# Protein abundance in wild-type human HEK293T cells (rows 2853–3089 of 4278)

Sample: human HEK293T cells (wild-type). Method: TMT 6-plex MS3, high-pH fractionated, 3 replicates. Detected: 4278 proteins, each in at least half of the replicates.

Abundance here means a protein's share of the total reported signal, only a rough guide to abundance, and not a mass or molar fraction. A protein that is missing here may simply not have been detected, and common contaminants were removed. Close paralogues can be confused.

| rank | gene name | protein name | share (ppm) |
| --- | --- | --- | --- |
| 2853 | TOR1AIP2 | Torsin-1A-interacting protein 2 | 42 |
| 2854 | XRN1 | 5'-3' exoribonuclease 1 | 42 |
| 2855 | BOD1 | Biorientation of chromosomes in cell division protein 1 | 42 |
| 2856 | PHF10 | PHD finger protein 10 | 42 |
| 2857 | CPNE2 | Copine-2 | 42 |
| 2858 | BAIAP2 | BAR/IMD domain-containing adapter protein 2 | 42 |
| 2859 | KAT8 | Histone acetyltransferase KAT8 | 42 |
| 2860 | ACBD6 | Acyl-CoA-binding domain-containing protein 6 | 42 |
| 2861 | THOC7 | THO complex subunit 7 | 42 |
| 2862 | ZNF800 | Zinc finger protein 800 | 41 |
| 2863 | ZNF280C | Zinc finger protein 280C | 41 |
| 2864 | ELMOD2 | ELMO domain-containing protein 2 | 41 |
| 2865 | YES1 | Tyrosine-protein kinase Yes | 41 |
| 2866 | LAMP2 | Lysosome-associated membrane glycoprotein 2 | 41 |
| 2867 | NME4 | Nucleoside diphosphate kinase, mitochondrial | 41 |
| 2868 | GGPS1 | Geranylgeranyl pyrophosphate synthase | 41 |
| 2869 | PPM1F | Protein phosphatase 1F | 41 |
| 2870 | SMARCAD1 | SWI/SNF-related matrix-associated actin-dependent regulator of chromatin subfamily A containing DEAD/H box 1 | 41 |
| 2871 | AARSD1 | Alanyl-tRNA editing protein Aarsd1 | 41 |
| 2872 | EXOC6B | Exocyst complex component 6B | 41 |
| 2873 | CLIP1 | CAP-Gly domain-containing linker protein 1 | 41 |
| 2874 | PAK1IP1 | p21-activated protein kinase-interacting protein 1 | 41 |
| 2875 | CDK5RAP3 | CDK5 regulatory subunit-associated protein 3 | 41 |
| 2876 | VASP | Vasodilator-stimulated phosphoprotein | 41 |
| 2877 | RRP7A | Ribosomal RNA-processing protein 7 homolog A | 41 |
| 2878 | ENPP1 | Ectonucleotide pyrophosphatase/phosphodiesterase family member 1 | 41 |
| 2879 | RABGAP1 | Rab GTPase-activating protein 1 | 41 |
| 2880 | CHEK2 | Serine/threonine-protein kinase Chk2 | 41 |
| 2881 | NUF2 | Kinetochore protein Nuf2 | 41 |
| 2882 | GLT8D1 | Glycosyltransferase 8 domain-containing protein 1 | 41 |
| 2883 | MARK1 | Serine/threonine-protein kinase MARK1 | 41 |
| 2884 | WASHC4 | WASH complex subunit 4 | 41 |
| 2885 | ETFDH | Electron transfer flavoprotein-ubiquinone oxidoreductase, mitochondrial | 41 |
| 2886 | RCOR1 | REST corepressor 1 | 41 |
| 2887 | WDR26 | WD repeat-containing protein 26 | 41 |
| 2888 | TMX3 | Protein disulfide-isomerase TMX3 | 41 |
| 2889 | PDCL3 | Phosducin-like protein 3 | 40 |
| 2890 | BCR | Breakpoint cluster region protein | 40 |
| 2891 | NPM3 | Nucleoplasmin-3 | 40 |
| 2892 | DNAJC13 | DnaJ homolog subfamily C member 13 | 40 |
| 2893 | CAMSAP2 | Calmodulin-regulated spectrin-associated protein 2 | 40 |
| 2894 | EFHD2 | EF-hand domain-containing protein D2 | 40 |
| 2895 | ASDURF | ASNSD1 upstream open reading frame protein | 40 |
| 2896 | AKAP13 | A-kinase anchor protein 13 | 40 |
| 2897 | PC | Pyruvate carboxylase, mitochondrial | 40 |
| 2898 | SNTB2 | Beta-2-syntrophin | 40 |
| 2899 | BIN1 | Myc box-dependent-interacting protein 1 | 40 |
| 2900 | TIMELESS | Protein timeless homolog | 40 |
| 2901 | TRIM24 | Transcription intermediary factor 1-alpha | 40 |
| 2902 | NELFB | Negative elongation factor B | 40 |
| 2903 | PACSIN3 | Protein kinase C and casein kinase substrate in neurons protein 3 | 40 |
| 2904 | AKR1A1 | Aldo-keto reductase family 1 member A1 | 40 |
| 2905 | PPIE | Peptidyl-prolyl cis-trans isomerase E | 40 |
| 2906 | LIN54 | Protein lin-54 homolog | 40 |
| 2907 | ZYG11B | Protein zyg-11 homolog B | 40 |
| 2908 | CTNNAL1 | Alpha-catulin | 40 |
| 2909 | WDR41 | WD repeat-containing protein 41 | 40 |
| 2910 | SMPD4 | Sphingomyelin phosphodiesterase 4 | 40 |
| 2911 | ARID4B | AT-rich interactive domain-containing protein 4B | 40 |
| 2912 | CTSB | Cathepsin B | 40 |
| 2913 | POLR1D | DNA-directed RNA polymerases I and III subunit RPAC2 | 40 |
| 2914 | DAD1 | Dolichyl-diphosphooligosaccharide--protein glycosyltransferase subunit DAD1 | 40 |
| 2915 | EP400 | E1A-binding protein p400 | 40 |
| 2916 | MRPS12 | Small ribosomal subunit protein uS12m | 40 |
| 2917 | DPYSL4 | Dihydropyrimidinase-related protein 4 | 40 |
| 2918 | PMM2 | Phosphomannomutase 2 | 40 |
| 2919 | GPX4 | Phospholipid hydroperoxide glutathione peroxidase GPX4 | 40 |
| 2920 | GNG5 | Guanine nucleotide-binding protein G(I)/G(S)/G(O) subunit gamma-5 | 40 |
| 2921 | PRXL2A | Peroxiredoxin-like 2A | 40 |
| 2922 | STRN4 | Striatin-4 | 39 |
| 2923 | PTP4A1 | Protein tyrosine phosphatase type IVA 1 | 39 |
| 2924 | L3MBTL3 | Lethal(3)malignant brain tumor-like protein 3 | 39 |
| 2925 | DNAJB6 | DnaJ homolog subfamily B member 6 | 39 |
| 2926 | ERCC4 | DNA repair endonuclease XPF | 39 |
| 2927 | FPGT | Fucose-1-phosphate guanylyltransferase | 39 |
| 2928 | BAZ2A | Bromodomain adjacent to zinc finger domain protein 2A | 39 |
| 2929 | CDC34 | Ubiquitin-conjugating enzyme E2 R1 | 39 |
| 2930 | CMBL | Carboxymethylenebutenolidase homolog | 39 |
| 2931 | CCDC12 | Coiled-coil domain-containing protein 12 | 39 |
| 2932 | OSBPL8 | Oxysterol-binding protein-related protein 8 | 39 |
| 2933 | DPH7 | Diphthine methyltransferase | 39 |
| 2934 | AFF4 | AF4/FMR2 family member 4 | 39 |
| 2935 | MPP2 | MAGUK p55 subfamily member 2 | 39 |
| 2936 | TWF1 | Twinfilin-1 | 39 |
| 2937 | TDP2 | Tyrosyl-DNA phosphodiesterase 2 | 39 |
| 2938 | MXRA7 | Matrix-remodeling-associated protein 7 | 39 |
| 2939 | CD81 | CD81 antigen | 39 |
| 2940 | IQGAP2 | Ras GTPase-activating-like protein IQGAP2 | 39 |
| 2941 | RTKN | Rhotekin | 39 |
| 2942 | PDXP | Chronophin | 39 |
| 2943 | ABCC4 | ATP-binding cassette sub-family C member 4 | 39 |
| 2944 | KLF16 | Krueppel-like factor 16 | 39 |
| 2945 | SIRT1 | NAD-dependent protein deacetylase sirtuin-1 | 39 |
| 2946 | SCRN3 | Secernin-3 | 39 |
| 2947 | HMGCL | Hydroxymethylglutaryl-CoA lyase, mitochondrial | 39 |
| 2948 | GMEB2 | Glucocorticoid modulatory element-binding protein 2 | 39 |
| 2949 | AATF | Protein AATF | 39 |
| 2950 | MRPS30 | Large ribosomal subunit protein mL65 | 39 |
| 2951 | SURF4 | Surfeit locus protein 4 | 39 |
| 2952 | RABL6 | Rab-like protein 6 | 38 |
| 2953 | NTMT1 | N-terminal Xaa-Pro-Lys N-methyltransferase 1 | 38 |
| 2954 | CAPZA2 | F-actin-capping protein subunit alpha-2 | 38 |
| 2955 | HELZ | Probable helicase with zinc finger domain | 38 |
| 2956 | POLE2 | DNA polymerase epsilon subunit 2 | 38 |
| 2957 | CNOT11 | CCR4-NOT transcription complex subunit 11 | 38 |
| 2958 | METTL5 | rRNA N(6)-adenosine-methyltransferase METTL5 | 38 |
| 2959 | NBDY | Negative regulator of P-body association | 38 |
| 2960 | MRPS33 | Small ribosomal subunit protein mS33 | 38 |
| 2961 | ATP6V1D | V-type proton ATPase subunit D | 38 |
| 2962 | ARHGAP1 | Rho GTPase-activating protein 1 | 38 |
| 2963 | ACAA1 | 3-ketoacyl-CoA thiolase, peroxisomal | 38 |
| 2964 | STX7 | Syntaxin-7 | 38 |
| 2965 | FLOT1 | Flotillin-1 | 38 |
| 2966 | NUBP1 | Cytosolic Fe-S cluster assembly factor NUBP1 | 38 |
| 2967 | ADPRS | ADP-ribosylhydrolase ARH3 | 38 |
| 2968 | ABT1 | Activator of basal transcription 1 | 38 |
| 2969 | ZC3HAV1L | Zinc finger CCCH-type antiviral protein 1-like | 38 |
| 2970 | STK38L | Serine/threonine-protein kinase 38-like | 38 |
| 2971 | EXD2 | Exonuclease 3'-5' domain-containing protein 2 | 38 |
| 2972 | CLCC1 | Chloride channel CLIC-like protein 1 | 38 |
| 2973 | TRMT6 | tRNA (adenine(58)-N(1))-methyltransferase non-catalytic subunit TRM6 | 38 |
| 2974 | PHRF1 | PHD and RING finger domain-containing protein 1 | 38 |
| 2975 | HIRIP3 | HIRA-interacting protein 3 | 38 |
| 2976 | EXOSC1 | Exosome complex component CSL4 | 38 |
| 2977 | TOPBP1 | DNA topoisomerase 2-binding protein 1 | 38 |
| 2978 | FN3KRP | Ketosamine-3-kinase | 37 |
| 2979 | PTGES2 | Prostaglandin E synthase 2 | 37 |
| 2980 | TBC1D10B | TBC1 domain family member 10B | 37 |
| 2981 | XIAP | E3 ubiquitin-protein ligase XIAP | 37 |
| 2982 | USP8 | Ubiquitin carboxyl-terminal hydrolase 8 | 37 |
| 2983 | LENG8 | Leukocyte receptor cluster member 8 | 37 |
| 2984 | DIAPH3 | Protein diaphanous homolog 3 | 37 |
| 2985 | POLB | DNA polymerase beta | 37 |
| 2986 | PPP1R2B | Protein phosphatase inhibitor 2 family member B | 37 |
| 2987 | MED8 | Mediator of RNA polymerase II transcription subunit 8 | 37 |
| 2988 | HSPA13 | Heat shock 70 kDa protein 13 | 37 |
| 2989 | SLC4A2 | Anion exchange protein 2 | 37 |
| 2990 | NACC1 | Nucleus accumbens-associated protein 1 | 37 |
| 2991 | RPS6KA1 | Ribosomal protein S6 kinase alpha-1 | 37 |
| 2992 | DHX40 | Probable ATP-dependent RNA helicase DHX40 | 37 |
| 2993 | MRS2 | Magnesium transporter MRS2 homolog, mitochondrial | 37 |
| 2994 | GRK2 | Beta-adrenergic receptor kinase 1 | 37 |
| 2995 | RPIA | Ribose-5-phosphate isomerase | 37 |
| 2996 | ABRAXAS2 | BRISC complex subunit Abraxas 2 | 37 |
| 2997 | COA6 | Cytochrome c oxidase assembly factor 6 homolog | 37 |
| 2998 | EIF1AD | Probable RNA-binding protein EIF1AD | 37 |
| 2999 | CCDC25 | Coiled-coil domain-containing protein 25 | 37 |
| 3000 | LAMP1 | Lysosome-associated membrane glycoprotein 1 | 37 |
| 3001 | HSP90AB4P | Putative heat shock protein HSP 90-beta 4 | 37 |
| 3002 | SYNE2 | Nesprin-2 | 37 |
| 3003 | PCYT1A | Choline-phosphate cytidylyltransferase A | 37 |
| 3004 | KMT2D | Histone-lysine N-methyltransferase 2D | 37 |
| 3005 | PDCD2 | Programmed cell death protein 2 | 37 |
| 3006 | RBM6 | RNA-binding protein 6 | 37 |
| 3007 | OSBPL9 | Oxysterol-binding protein-related protein 9 | 37 |
| 3008 | GPX8 | Probable glutathione peroxidase 8 | 37 |
| 3009 | CNOT8 | CCR4-NOT transcription complex subunit 8 | 37 |
| 3010 | ABL1 | Tyrosine-protein kinase ABL1 | 37 |
| 3011 | FBXO9 | F-box only protein 9 | 36 |
| 3012 | TEX264 | Testis-expressed protein 264 | 36 |
| 3013 | HARS2 | Histidine--tRNA ligase, mitochondrial | 36 |
| 3014 | MED15 | Mediator of RNA polymerase II transcription subunit 15 | 36 |
| 3015 | PTCD1 | Pentatricopeptide repeat-containing protein 1, mitochondrial | 36 |
| 3016 | JUP | Junction plakoglobin | 36 |
| 3017 | HSPA1L | Heat shock 70 kDa protein 1-like | 36 |
| 3018 | BCKDHB | 2-oxoisovalerate dehydrogenase subunit beta, mitochondrial | 36 |
| 3019 | TOE1 | Target of EGR1 protein 1 | 36 |
| 3020 | CCDC59 | Thyroid transcription factor 1-associated protein 26 | 36 |
| 3021 | CSTF1 | Cleavage stimulation factor subunit 1 | 36 |
| 3022 | TRABD | TraB domain-containing protein | 36 |
| 3023 | RTCA | RNA 3'-terminal phosphate cyclase | 36 |
| 3024 | GPALPP1 | GPALPP motifs-containing protein 1 | 36 |
| 3025 | TSR2 | Pre-rRNA-processing protein TSR2 homolog | 36 |
| 3026 | C19orf25 | UPF0449 protein C19orf25 | 36 |
| 3027 | PPP4C | Serine/threonine-protein phosphatase 4 catalytic subunit | 36 |
| 3028 | TSC22D4 | TSC22 domain family protein 4 | 36 |
| 3029 | TMEM30A | Cell cycle control protein 50A | 36 |
| 3030 | DBR1 | Lariat debranching enzyme | 36 |
| 3031 | QTRT1 | Queuine tRNA-ribosyltransferase catalytic subunit 1 | 36 |
| 3032 | UPF2 | Regulator of nonsense transcripts 2 | 36 |
| 3033 | CISD1 | CDGSH iron-sulfur domain-containing protein 1 | 36 |
| 3034 | ZNF346 | Zinc finger protein 346 | 36 |
| 3035 | COMMD8 | COMM domain-containing protein 8 | 36 |
| 3036 | MED24 | Mediator of RNA polymerase II transcription subunit 24 | 36 |
| 3037 | DR1 | Protein Dr1 | 36 |
| 3038 | XAB2 | Pre-mRNA-splicing factor SYF1 | 36 |
| 3039 | CTBP2 | C-terminal-binding protein 2 | 36 |
| 3040 | POLR2L | DNA-directed RNA polymerases I, II, and III subunit RPABC5 | 36 |
| 3041 | DNPH1 | 5-hydroxymethyl-dUMP N-hydrolase | 35 |
| 3042 | NCBP3 | Nuclear cap-binding protein subunit 3 | 35 |
| 3043 | GID8 | Glucose-induced degradation protein 8 homolog | 35 |
| 3044 | SPTLC2 | Serine palmitoyltransferase 2 | 35 |
| 3045 | MMS19 | MMS19 nucleotide excision repair protein homolog | 35 |
| 3046 | LANCL2 | LanC-like protein 2 | 35 |
| 3047 | KIF18B | Kinesin-like protein KIF18B | 35 |
| 3048 | BRCC3 | Lys-63-specific deubiquitinase BRCC36 | 35 |
| 3049 | MRPL20 | Large ribosomal subunit protein bL20m | 35 |
| 3050 | GLDC | Glycine dehydrogenase (decarboxylating), mitochondrial | 35 |
| 3051 | MYO5A | Unconventional myosin-Va | 35 |
| 3052 | PAWR | PRKC apoptosis WT1 regulator protein | 35 |
| 3053 | UBE2G1 | Ubiquitin-conjugating enzyme E2 G1 | 35 |
| 3054 | FYTTD1 | UAP56-interacting factor | 35 |
| 3055 | MAP7D2 | MAP7 domain-containing protein 2 | 35 |
| 3056 | EIF2B2 | Translation initiation factor eIF2B subunit beta | 35 |
| 3057 | ARL1 | ADP-ribosylation factor-like protein 1 | 35 |
| 3058 | UNC119B | Protein unc-119 homolog B | 35 |
| 3059 | LAMTOR2 | Ragulator complex protein LAMTOR2 | 35 |
| 3060 | COA7 | Cytochrome c oxidase assembly factor 7 | 35 |
| 3061 | PRKCI | Protein kinase C iota type | 35 |
| 3062 | EPS15L1 | Epidermal growth factor receptor substrate 15-like 1 | 35 |
| 3063 | PAXBP1 | PAX3- and PAX7-binding protein 1 | 35 |
| 3064 | SUZ12 | Polycomb protein SUZ12 | 35 |
| 3065 | GTF2E2 | Transcription initiation factor IIE subunit beta | 35 |
| 3066 | MAPK14 | Mitogen-activated protein kinase 14 | 35 |
| 3067 | PPP1R14A | Protein phosphatase 1 regulatory subunit 14A | 35 |
| 3068 | TMF1 | TATA element modulatory factor | 35 |
| 3069 | DPH1 | 2-(3-amino-3-carboxypropyl)histidine synthase subunit 1 | 35 |
| 3070 | SLX9 | Ribosome biogenesis protein SLX9 homolog | 35 |
| 3071 | DDI2 | Protein DDI1 homolog 2 | 35 |
| 3072 | XPO6 | Exportin-6 | 35 |
| 3073 | RBMXL1 | RNA binding motif protein, X-linked-like-1 | 35 |
| 3074 | SAMD4B | Protein Smaug homolog 2 | 34 |
| 3075 | NXN | Nucleoredoxin | 34 |
| 3076 | TAB1 | TGF-beta-activated kinase 1 and MAP3K7-binding protein 1 | 34 |
| 3077 | SNAPIN | SNARE-associated protein Snapin | 34 |
| 3078 | SWAP70 | Switch-associated protein 70 | 34 |
| 3079 | GCSH | Glycine cleavage system H protein, mitochondrial | 34 |
| 3080 | NDUFA6 | NADH dehydrogenase [ubiquinone] 1 alpha subcomplex subunit 6 | 34 |
| 3081 | BAG5 | BAG family molecular chaperone regulator 5 | 34 |
| 3082 | ATF7IP | Activating transcription factor 7-interacting protein 1 | 34 |
| 3083 | MED23 | Mediator of RNA polymerase II transcription subunit 23 | 34 |
| 3084 | TBP | TATA-box-binding protein | 34 |
| 3085 | NDUFS6 | NADH dehydrogenase [ubiquinone] iron-sulfur protein 6, mitochondrial | 34 |
| 3086 | NDUFA13 | NADH dehydrogenase [ubiquinone] 1 alpha subcomplex subunit 13 | 34 |
| 3087 | RSBN1L | Lysine-specific demethylase RSBN1L | 34 |
| 3088 | ZFP37 | Zinc finger protein 37 homolog | 34 |
| 3089 | INTS1 | Integrator complex subunit 1 | 34 |